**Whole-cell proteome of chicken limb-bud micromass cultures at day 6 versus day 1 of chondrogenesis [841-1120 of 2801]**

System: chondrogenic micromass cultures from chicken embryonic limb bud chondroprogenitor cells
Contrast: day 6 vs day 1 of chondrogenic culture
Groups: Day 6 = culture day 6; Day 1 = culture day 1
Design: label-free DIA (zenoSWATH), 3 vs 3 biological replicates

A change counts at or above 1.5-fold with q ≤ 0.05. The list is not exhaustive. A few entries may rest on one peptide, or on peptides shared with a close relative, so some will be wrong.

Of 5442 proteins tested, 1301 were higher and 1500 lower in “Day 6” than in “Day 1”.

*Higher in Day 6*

| gene name | protein | fold change | replicates agreeing | q |
| --- | --- | --- | --- | --- |
| PTGFRN | Uncharacterized protein | 2.6× | 3/3 | 7e-07 |
| RCJMB04_25m5 | Large neutral amino acids transporter small subunit 1 | 2.6× | 3/3 | 1e-06 |
| DDHD2 | DDHD domain-containing protein | 2.6× | 3/3 | 0.002 |
| ACP2 | Uncharacterized protein | 2.6× | 3/3 | 0.001 |
| E1BTA1 | GPI ethanolamine phosphate transferase 3 | 2.6× | 3/3 | 0.01 |
| ASL2 | Argininosuccinate lyase | 2.6× | 3/3 | 4e-05 |
| PTGR2 | 15-oxoprostaglandin 13-reductase | 2.6× | 3/3 | 5e-07 |
| QDPR | Uncharacterized protein | 2.6× | 3/3 | 1e-07 |
| PPM1E | PPM-type phosphatase domain-containing protein | 2.6× | 3/3 | 0.004 |
| DJ-1 | Maillard deglycase | 2.6× | 3/3 | 5e-07 |
| EML4 | Uncharacterized protein | 2.6× | 3/3 | 4e-07 |
| ANXA4 | Annexin | 2.6× | 3/3 | 4e-07 |
| A0A1D5PZY7 | WD_REPEATS_REGION domain-containing protein | 2.6× | 3/3 | 7e-06 |
| UGP2 | UTP--glucose-1-phosphate uridylyltransferase | 2.6× | 3/3 | 2e-07 |
| IFI35 | Uncharacterized protein | 2.6× | 3/3 | 0.0003 |
| MNSOD | Superoxide dismutase | 2.6× | 3/3 | 6e-07 |
| EZR | Radixin | 2.6× | 3/3 | 2e-07 |
| TBC1D8B | Uncharacterized protein | 2.6× | 3/3 | 0.002 |
| TECPR2 | Uncharacterized protein | 2.6× | 3/3 | 0.001 |
| CYP1B1 | Uncharacterized protein | 2.6× | 3/3 | 0.0004 |
| SEC61A1 | Plug_translocon domain-containing protein | 2.6× | 3/3 | 5e-07 |
| LOC396380 | Glutathione transferase | 2.6× | 3/3 | 0.0004 |
| A0A1D5PNQ8 | RING-type E3 ubiquitin transferase | 2.6× | 3/3 | 0.0001 |
| PARP3 | Protein mono-ADP-ribosyltransferase PARP3 | 2.6× | 3/3 | 2e-05 |
| A0A3Q2U1W1 | Uncharacterized protein | 2.6× | 3/3 | 3e-05 |
| AKR1A1 | Alcohol dehydrogenase (NADP(+)) | 2.6× | 3/3 | 1e-06 |
| PPIB | Peptidyl-prolyl cis-trans isomerase | 2.6× | 3/3 | 7e-07 |
| TOLLIP | Toll-interacting protein | 2.6× | 3/3 | 1e-05 |
| SGCB | Beta-sarcoglycan | 2.6× | 3/3 | 0.006 |
| ME3 | Malic enzyme | 2.6× | 3/3 | 5e-06 |
| Q7T0B7 | Macrophage migration inhibitory factor | 2.6× | 3/3 | 0.0001 |
| SLC35B4 | Uncharacterized protein | 2.6× | 3/3 | 0.0004 |
| CPNE1 | Uncharacterized protein | 2.6× | 3/3 | 4e-06 |
| FAM3C | Protein FAM3C | 2.6× | 3/3 | 1e-06 |
| HEBP1 | Heme-binding protein 1 | 2.6× | 3/3 | 9e-05 |
| GRHPR | Uncharacterized protein | 2.6× | 3/3 | 5e-06 |
| NFATC3 | RHD domain-containing protein | 2.5× | 3/3 | 0.0004 |
| SUMF2 | FGE-sulfatase domain-containing protein | 2.5× | 3/3 | 6e-06 |
| CASK | Uncharacterized protein | 2.5× | 3/3 | 8e-07 |
| ITPKC | Kinase | 2.5× | 3/3 | 0.001 |
| IMPA1 | Inositol-1-monophosphatase | 2.5× | 3/3 | 3e-07 |
| SEPSECS | O-phosphoseryl-tRNA(Sec) selenium transferase | 2.5× | 3/3 | 1e-05 |
| MUM1L1 | MUM1 like 1 | 2.5× | 2/2 | 0.0005 |
| MYH15 | Uncharacterized protein | 2.5× | 3/3 | 1e-06 |
| CYP2AC1 | Cytochrome P450, family 2, subfamily AC, polypeptide 1 | 2.5× | 3/3 | 5e-05 |
| ERP44 | Thioredoxin domain-containing protein | 2.5× | 3/3 | 1e-06 |
| IRAK2 | Interleukin-1 receptor-associated kinase-like 2 | 2.5× | 3/3 | 0.002 |
| GPR180 | GpcrRhopsn4 domain-containing protein | 2.5× | 3/3 | 0.0002 |
| CBLL1 | RING-type E3 ubiquitin transferase | 2.5× | 3/3 | 2e-05 |
| A0A1D5PG73 | Uncharacterized protein | 2.5× | 3/3 | 4e-07 |
| CAP1 | Adenylyl cyclase-associated protein | 2.5× | 3/3 | 9e-06 |
| FKBP12 | Peptidylprolyl isomerase | 2.5× | 3/3 | 5e-07 |
| OGFOD3 | Fe2OG dioxygenase domain-containing protein | 2.5× | 3/3 | 0.0002 |
| SNX18 | Sorting nexin | 2.5× | 3/3 | 2e-05 |
| A0A3Q3ACI1 | Uncharacterized protein | 2.5× | 3/3 | 0.0003 |
| FUT13 | Peptide-O-fucosyltransferase | 2.5× | 3/3 | 0.0002 |
| ERP29 | Endoplasmic reticulum resident protein 29 | 2.5× | 3/3 | 7e-07 |
| ACSS1A | Acetyl-coenzyme A synthetase | 2.5× | 3/3 | 6e-06 |
| PIK3CB | Phosphatidylinositol-4,5-bisphosphate 3-kinase | 2.5× | 3/3 | 0.03 |
| SLC30A6 | Zinc transporter 6 | 2.5× | 3/3 | 0.002 |
| PROS1 | Vitamin K-dependent protein S | 2.5× | 3/3 | 0.002 |
| NMT2 | Glycylpeptide N-tetradecanoyltransferase | 2.5× | 3/3 | 5e-06 |
| AADAT | Aminotran_1_2 domain-containing protein | 2.5× | 3/3 | 7e-05 |
| GR | Glucocorticoid receptor | 2.5× | 3/3 | 1e-05 |
| COPB2 | Coatomer subunit beta' | 2.5× | 3/3 | 8e-07 |
| RCJMB04_13l7 | Protein disulfide-isomerase A4 | 2.5× | 3/3 | 3e-07 |
| ASRGL1 | Asparaginase-like protein 1 | 2.5× | 3/3 | 0.0003 |
| PLVAP | Uncharacterized protein | 2.5× | 2/2 | 0.04 |
| CAND2 | TIP120 domain-containing protein | 2.5× | 3/3 | 3e-06 |
| SOD2 | Superoxide dismutase | 2.5× | 3/3 | 6e-07 |
| WFS1 | Uncharacterized protein | 2.5× | 3/3 | 2e-06 |
| POSTN | Uncharacterized protein | 2.5× | 3/3 | 0.007 |
| DSE | Uncharacterized protein | 2.5× | 3/3 | 7e-06 |
| I7ARS8 | Beta-arrestin 1 | 2.5× | 3/3 | 3e-05 |
| PRDX4 | Thioredoxin domain-containing protein | 2.5× | 3/3 | 4e-07 |
| AKR1B1 | Aldo_ket_red domain-containing protein | 2.5× | 3/3 | 1e-06 |
| ARHGDIA | Uncharacterized protein | 2.5× | 3/3 | 9e-07 |
| THBS4 | Uncharacterized protein | 2.5× | 3/3 | 1e-05 |
| PDLIM1 | Uncharacterized protein | 2.5× | 3/3 | 4e-05 |
| LHPP | Uncharacterized protein | 2.5× | 3/3 | 1e-05 |
| MEST | AB hydrolase-1 domain-containing protein | 2.5× | 3/3 | 0.005 |
| PGP | Glycerol-3-phosphate phosphatase | 2.4× | 3/3 | 4e-05 |
| BSG | Basigin | 2.4× | 3/3 | 5e-07 |
| C20orf27 | Calponin-homology (CH) domain-containing protein | 2.4× | 3/3 | 0.001 |
| RNASET2 | Uncharacterized protein | 2.4× | 3/3 | 0.003 |
| PGD | 6-phosphogluconate dehydrogenase, decarboxylating | 2.4× | 3/3 | 3e-07 |
| CTSO | Pept_C1 domain-containing protein | 2.4× | 3/3 | 0.0002 |
| TTC38 | Tetratricopeptide repeat protein 38 | 2.4× | 3/3 | 8e-06 |
| ABCC1 | Uncharacterized protein | 2.4× | 3/3 | 0.0002 |
| ATL1 | GB1/RHD3-type G domain-containing protein | 2.4× | 3/3 | 4e-07 |
| ALDH1L2 | 10-formyltetrahydrofolate dehydrogenase | 2.4× | 3/3 | 1e-06 |
| PRCP | Uncharacterized protein | 2.4× | 3/3 | 1e-05 |
| ARF4 | ADP-ribosylation factor 5 | 2.4× | 3/3 | 1e-05 |
| A0A1D5PUG2 | Sarcosine dehydrogenase | 2.4× | 3/3 | 7e-05 |
| ADPGK | Uncharacterized protein | 2.4× | 3/3 | 4e-06 |
| ABCC3 | Uncharacterized protein | 2.4× | 3/3 | 8e-06 |
| CYB5A | Cytochrome b5 | 2.4× | 3/3 | 2e-07 |
| A0A3Q2TT45 | Uncharacterized protein | 2.4× | 3/3 | 5e-06 |
| CPNE3 | Uncharacterized protein | 2.4× | 3/3 | 3e-05 |
| PPP3CA | Serine/threonine-protein phosphatase | 2.4× | 3/3 | 1e-05 |
| PM20D1 | N-fatty-acyl-amino acid synthase/hydrolase PM20D1 | 2.4× | 3/3 | 3e-05 |
| AKR1B1 | Aldo_ket_red domain-containing protein | 2.4× | 3/3 | 2e-05 |
| OARD1 | Macro domain-containing protein | 2.4× | 3/3 | 3e-06 |
| LOC112533501 | Uncharacterized protein | 2.4× | 3/3 | 0.001 |
| PFKP | ATP-dependent 6-phosphofructokinase | 2.4× | 3/3 | 5e-07 |
| SORBS2 | Uncharacterized protein | 2.4× | 3/3 | 2e-05 |
| SEC13 | GATOR complex protein SEC13 | 2.4× | 3/3 | 2e-06 |
| NPEPL1 | CYTOSOL_AP domain-containing protein | 2.4× | 3/3 | 3e-07 |
| BPGM | Phosphoglycerate mutase | 2.4× | 3/3 | 9e-05 |
| GMPPB | NTP_transferase domain-containing protein | 2.4× | 3/3 | 7e-07 |
| NAXD | ATP-dependent (S)-NAD(P)H-hydrate dehydratase | 2.4× | 3/3 | 6e-06 |
| ERLEC1 | Uncharacterized protein | 2.4× | 3/3 | 0.0001 |
| ATG16L2 | WD_REPEATS_REGION domain-containing protein | 2.4× | 3/3 | 0.004 |
| COL15A1 | LAM_G_DOMAIN domain-containing protein | 2.4× | 3/3 | 6e-05 |
| DDTL | Uncharacterized protein | 2.4× | 3/3 | 8e-07 |
| PRKCD | Protein kinase C delta type | 2.4× | 3/3 | 2e-06 |
| TM9SF2 | Transmembrane 9 superfamily member | 2.4× | 3/3 | 8e-07 |
| GOLGA3 | Uncharacterized protein | 2.3× | 3/3 | 8e-06 |
| SWAP70 | Switch-associated protein 70 | 2.3× | 3/3 | 3e-06 |
| CLYBL | HpcH_HpaI domain-containing protein | 2.3× | 3/3 | 0.0005 |
| SLC30A7 | Zinc transporter 7 | 2.3× | 3/3 | 8e-06 |
| NAT9 | N-acetyltransferase domain-containing protein | 2.3× | 3/3 | 0.007 |
| POFUT1 | GDP-fucose protein O-fucosyltransferase 1 | 2.3× | 3/3 | 8e-07 |
| ANKMY2 | Ankyrin repeat and MYND domain-containing protein 2 | 2.3× | 3/3 | 4e-05 |
| PNPO | Pyridoxal 5'-phosphate synthase | 2.3× | 3/3 | 0.0002 |
| A0A1D5PDJ8 | Corrinoid adenosyltransferase | 2.3× | 3/3 | 0.005 |
| PLEKHO2 | PH domain-containing protein | 2.3× | 3/3 | 0.005 |
| AP3M1 | AP-3 complex subunit mu-2 | 2.3× | 3/3 | 3e-06 |
| UROD | Uroporphyrinogen decarboxylase | 2.3× | 3/3 | 1e-05 |
| COL4A1 | Collagen IV NC1 domain-containing protein | 2.3× | 3/3 | 0.02 |
| SLC2A13 | MFS domain-containing protein | 2.3× | 2/2 | 0.02 |
| SGCD | Uncharacterized protein | 2.3× | 3/3 | 2e-05 |
| RABGAP1L | Rab GTPase-activating protein 1-like | 2.3× | 3/3 | 7e-06 |
| TMPPE | Transmembrane protein with metallophosphoesterase domain | 2.3× | 3/3 | 0.0001 |
| REL | Transcription factor p65 | 2.3× | 3/3 | 4e-05 |
| DERL2 | Derlin | 2.3× | 3/3 | 9e-05 |
| PRDX3 | Thioredoxin domain-containing protein | 2.3× | 3/3 | 2e-06 |
| PAFAH1B2 | Platelet-activating factor acetylhydrolase IB subunit alpha2 | 2.3× | 3/3 | 1e-06 |
| MAT2B | Methionine adenosyltransferase 2 subunit beta | 2.3× | 3/3 | 2e-06 |
| HYKK | APH domain-containing protein | 2.3× | 3/3 | 0.009 |

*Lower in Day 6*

| symbol | protein name | fold change | replicates agreeing | q |
| --- | --- | --- | --- | --- |
| INTS12 | Integrator complex subunit 12 | 3× | 3/3 | 0.0009 |
| DNAJC7 | Uncharacterized protein | 3× | 3/3 | 3e-07 |
| PHB | Prohibitin | 3× | 3/3 | 6e-07 |
| A0A1D5NUA6 | RNA binding motif protein 34 | 3× | 3/3 | 7e-05 |
| E1BYL1 | Uncharacterized protein | 3× | 3/3 | 3e-05 |
| A0A1D5NXB5 | Zinc finger protein 462 | 3× | 3/3 | 5e-06 |
| POT1 | Protection of telomeres protein 1 | 3× | 2/2 | 0.005 |
| DAPK3 | Protein kinase domain-containing protein | 3× | 2/2 | 6e-05 |
| DDX21 | RNA helicase | 3× | 3/3 | 3e-07 |
| NELFE | Negative elongation factor E | 3× | 3/3 | 1e-05 |
| MRPS7 | 28S ribosomal protein S7, mitochondrial | 3× | 3/3 | 0.0003 |
| ELF2 | ETS domain-containing protein | 3× | 2/2 | 0.009 |
| BAZ1B | Uncharacterized protein | 3× | 3/3 | 1e-06 |
| PRPF3 | Pre-mRNA-splicing factor 3 | 3× | 3/3 | 2e-07 |
| POLR1E | Uncharacterized protein | 3× | 3/3 | 3e-05 |
| MGMT | 6-O-methylguanine-DNA methyltransferase | 3× | 3/3 | 0.003 |
| RBM12B | Uncharacterized protein | 3× | 3/3 | 3e-07 |
| RBM27 | Uncharacterized protein | 3× | 3/3 | 0.0003 |
| RCJMB04_9n22 | UBC core domain-containing protein | 3× | 3/3 | 5e-06 |
| CHD5 | DNA helicase | 3× | 3/3 | 8e-07 |
| EIF4H | Eukaryotic translation initiation factor 4H | 3× | 3/3 | 6e-05 |
| SIX5 | Homeobox domain-containing protein | 3× | 3/3 | 0.001 |
| A0A3Q2U5U9 | Uncharacterized protein | 3× | 3/3 | 2e-06 |
| LOC107050551 | Protein kinase domain-containing protein | 3× | 3/3 | 0.006 |
| NUBP2 | Cytosolic Fe-S cluster assembly factor NUBP2 | 3× | 2/2 | 0.0002 |
| RBM19 | Uncharacterized protein | 3× | 3/3 | 6e-05 |
| RCJMB04_5h22 | PHD-type domain-containing protein | 3× | 3/3 | 0.002 |
| ACAT1 | Uncharacterized protein | 3× | 3/3 | 4e-07 |
| DDX59 | RNA helicase | 2.9× | 2/2 | 0.003 |
| RASAL3 | Uncharacterized protein | 2.9× | 3/3 | 1e-05 |
| AHSA2 | Aha1_N domain-containing protein | 2.9× | 3/3 | 0.006 |
| BRD7 | Bromodomain-containing protein 7 | 2.9× | 3/3 | 0.0003 |
| CHD7 | DNA helicase | 2.9× | 3/3 | 0.005 |
| POLD3 | DNA polymerase delta subunit 3 | 2.9× | 3/3 | 0.0004 |
| CYP20A1 | Uncharacterized protein | 2.9× | 3/3 | 4e-07 |
| CENPE | Kinesin motor domain-containing protein | 2.9× | 3/3 | 2e-05 |
| SMNDC1 | Tudor domain-containing protein | 2.9× | 3/3 | 0.0002 |
| GTF2F2 | General transcription factor IIF subunit 2 | 2.9× | 3/3 | 2e-06 |
| NAT10 | RNA cytidine acetyltransferase | 2.9× | 3/3 | 5e-07 |
| HOXD13 | Homeobox protein Hox-D13 | 2.9× | 3/3 | 0.01 |
| RPS14 | Uncharacterized protein | 2.9× | 3/3 | 1e-05 |
| Q9W6N3 | Mothers against decapentaplegic homolog | 2.9× | 3/3 | 0.0004 |
| MRPS9 | Uncharacterized protein | 2.9× | 3/3 | 1e-06 |
| KPNB1 | Importin N-terminal domain-containing protein | 2.9× | 3/3 | 4e-07 |
| HEMK1 | Uncharacterized protein | 2.9× | 3/3 | 0.0001 |
| DGCR8 | DGCR8 microprocessor complex subunit | 2.9× | 3/3 | 5e-05 |
| RBM10 | Uncharacterized protein | 2.9× | 3/3 | 3e-06 |
| ISLR | Ig-like domain-containing protein | 2.9× | 2/2 | 0.003 |
| A0A1D5P000 | HEAT repeat-containing protein 1 | 2.9× | 3/3 | 2e-06 |
| A0A3Q3AT23 | SAP domain-containing protein | 2.9× | 2/2 | 9e-05 |
| CDK2 | Cyclin dependent kinase 2 | 2.9× | 3/3 | 2e-06 |
| RMDN3 | Uncharacterized protein | 2.9× | 2/2 | 0.0001 |
| YEATS2 | Uncharacterized protein | 2.9× | 3/3 | 0.001 |
| FUS | RRM domain-containing protein | 2.8× | 3/3 | 6e-07 |
| OPA3 | Uncharacterized protein | 2.8× | 2/2 | 8e-05 |
| COQ7 | 5-demethoxyubiquinone hydroxylase, mitochondrial | 2.8× | 3/3 | 4e-05 |
| RFC4 | AAA domain-containing protein | 2.8× | 3/3 | 4e-07 |
| LOC107049913 | Uncharacterized protein | 2.8× | 2/2 | 0.009 |
| COBLL1 | Cobl domain-containing protein | 2.8× | 3/3 | 0.0006 |
| CIAPIN1 | Anamorsin | 2.8× | 3/3 | 2e-06 |
| MAP4 | Microtubule-associated protein | 2.8× | 3/3 | 4e-06 |
| SMAD1 | Mothers against decapentaplegic homolog | 2.8× | 3/3 | 6e-06 |
| C5H14orf4 | IRF-2BP1_2 domain-containing protein | 2.8× | 3/3 | 1e-06 |
| RBM15 | Uncharacterized protein | 2.8× | 3/3 | 3e-06 |
| STIM2 | SAM domain-containing protein | 2.8× | 3/3 | 0.002 |
| STIP1 | Uncharacterized protein | 2.8× | 3/3 | 4e-07 |
| MAP1B | Uncharacterized protein | 2.8× | 3/3 | 0.0001 |
| RERE | Uncharacterized protein | 2.8× | 3/3 | 0.0005 |
| NDUFA13 | Complex I-B16.6 | 2.8× | 3/3 | 7e-07 |
| MSH6 | DNA mismatch repair protein | 2.8× | 3/3 | 4e-07 |
| NR2F2 | COUP transcription factor 2 | 2.8× | 3/3 | 0.0004 |
| MEX3A | RING-type domain-containing protein | 2.8× | 3/3 | 1e-06 |
| SPAST | Spastin | 2.8× | 3/3 | 4e-06 |
| GPC1 | Glypican-1 | 2.8× | 3/3 | 2e-05 |
| NDUFAF4 | NADH dehydrogenase [ubiquinone] 1 alpha subcomplex assembly factor 4 | 2.8× | 2/2 | 0.05 |
| CWC25 | Cir_N domain-containing protein | 2.8× | 3/3 | 0.0005 |
| RWDD1 | RWD domain-containing protein | 2.8× | 3/3 | 5e-05 |
| LOC420992 | U1-type domain-containing protein | 2.8× | 2/2 | 0.0003 |
| GLDC | Glycine cleavage system P protein | 2.8× | 3/3 | 8e-05 |
| MTA3 | Uncharacterized protein | 2.8× | 3/3 | 2e-05 |
| RPAP3 | RNA polymerase II-associated protein 3 | 2.7× | 3/3 | 3e-05 |
| NCAM1 | Neural cell adhesion molecule 1 | 2.7× | 3/3 | 2e-06 |
| KRR1 | KRR1 small subunit processome component | 2.7× | 3/3 | 1e-06 |
| PDXDC1 | Uncharacterized protein | 2.7× | 3/3 | 1e-05 |
| ARID1A | ARID domain-containing protein | 2.7× | 3/3 | 7e-06 |
| UQCRQ | Complex III subunit 8 | 2.7× | 3/3 | 4e-07 |
| KDM5A | [Histone H3]-trimethyl-L-lysine(4) demethylase | 2.7× | 3/3 | 0.0003 |
| NCAPH | Condensin complex subunit 2 | 2.7× | 3/3 | 4e-06 |
| HSPH1 | Heat shock 110 kDa protein | 2.7× | 3/3 | 3e-06 |
| TAF6 | TAF domain-containing protein | 2.7× | 3/3 | 0.001 |
| DNAJC9 | J domain-containing protein | 2.7× | 3/3 | 7e-07 |
| GOLGA2 | GOLGA2L5 domain-containing protein | 2.7× | 3/3 | 6e-05 |
| PNN | Pinin | 2.7× | 3/3 | 5e-07 |
| SMARCD3 | SWIB domain-containing protein | 2.7× | 2/2 | 0.0008 |
| KPNA6 | Importin subunit alpha | 2.7× | 3/3 | 0.0004 |
| CASP8 | Uncharacterized protein | 2.7× | 3/3 | 2e-05 |
| EXOSC8 | Ribosomal RNA-processing protein 43 | 2.7× | 3/3 | 8e-06 |
| AURKB | Aurora kinase | 2.7× | 3/3 | 0.0006 |
| MRPL53 | Uncharacterized protein | 2.7× | 3/3 | 0.0002 |
| TRIM33 | Tripartite motif containing 33 | 2.7× | 3/3 | 8e-05 |
| KCTD1 | BTB domain-containing protein | 2.7× | 3/3 | 0.002 |
| PTMA | Uncharacterized protein | 2.7× | 3/3 | 0.005 |
| CHAF1B | Chromatin assembly factor 1 subunit B | 2.7× | 3/3 | 0.0003 |
| TOMM20 | Uncharacterized protein | 2.7× | 3/3 | 9e-06 |
| ATP5A1Z | ATP synthase subunit alpha | 2.7× | 3/3 | 2e-06 |
| CHTOP | FoP_duplication domain-containing protein | 2.7× | 3/3 | 4e-07 |
| ANLN | PH domain-containing protein | 2.7× | 3/3 | 0.002 |
| HMOX2 | Heme oxygenase | 2.7× | 3/3 | 5e-06 |
| ZNF618 | Uncharacterized protein | 2.7× | 3/3 | 0.0005 |
| TP53BP1 | Uncharacterized protein | 2.7× | 3/3 | 3e-05 |
| LTBP1 | Uncharacterized protein | 2.7× | 3/3 | 3e-05 |
| ZC3H18 | Uncharacterized protein | 2.7× | 3/3 | 0.0008 |
| NOC4L | Nucleolar complex protein 4 homolog | 2.7× | 3/3 | 3e-06 |
| SMARCA5 | Uncharacterized protein | 2.7× | 3/3 | 5e-07 |
| TXLNA | Uncharacterized protein | 2.7× | 3/3 | 0.0007 |
| RCJMB04_30f6 | WD_REPEATS_REGION domain-containing protein | 2.6× | 3/3 | 3e-06 |
| F1P5H3 | SDE2 telomere maintenance homolog | 2.6× | 2/2 | 0.0004 |
| MRPL58 | RF_PROK_I domain-containing protein | 2.6× | 3/3 | 5e-06 |
| RBM26 | Uncharacterized protein | 2.6× | 3/3 | 1e-05 |
| CLMN | Uncharacterized protein | 2.6× | 3/3 | 8e-05 |
| SMC2 | Structural maintenance of chromosomes protein | 2.6× | 3/3 | 1e-06 |
| CCT3 | T-complex protein 1 subunit gamma | 2.6× | 3/3 | 2e-07 |
| IMMT | MICOS complex subunit MIC60 | 2.6× | 3/3 | 1e-06 |
| RCJMB04_2j15 | Protein kinase domain-containing protein | 2.6× | 3/3 | 9e-07 |
| tcp-1 | T-complex protein 1 subunit delta | 2.6× | 3/3 | 1e-06 |
| IMP4 | Brix domain-containing protein | 2.6× | 3/3 | 7e-05 |
| PSMD10 | ANK_REP_REGION domain-containing protein | 2.6× | 3/3 | 0.0004 |
| AGR2 | Uncharacterized protein | 2.6× | 3/3 | 0.009 |
| A0A1D5PZD7 | Uncharacterized protein | 2.6× | 3/3 | 0.01 |
| ANKS1A | Uncharacterized protein | 2.6× | 3/3 | 0.0003 |
| RCJMB04_25f13 | LisH domain-containing protein | 2.6× | 3/3 | 1e-05 |
| ASMTL | Uncharacterized protein | 2.6× | 3/3 | 6e-05 |
| FUS | RRM domain-containing protein | 2.6× | 3/3 | 6e-07 |
| MSH3 | DNA mismatch repair protein | 2.6× | 3/3 | 0.006 |
| RAD21 | Uncharacterized protein | 2.6× | 3/3 | 3e-06 |
| JC7 | JC7 | 2.6× | 3/3 | 9e-07 |
| NONO | Uncharacterized protein | 2.6× | 3/3 | 2e-06 |
| NOL10 | Nucleolar protein 10 | 2.6× | 3/3 | 2e-05 |
| CTNNA1 | Uncharacterized protein | 2.6× | 3/3 | 3e-06 |
| ZYX | Zyxin | 2.6× | 3/3 | 3e-06 |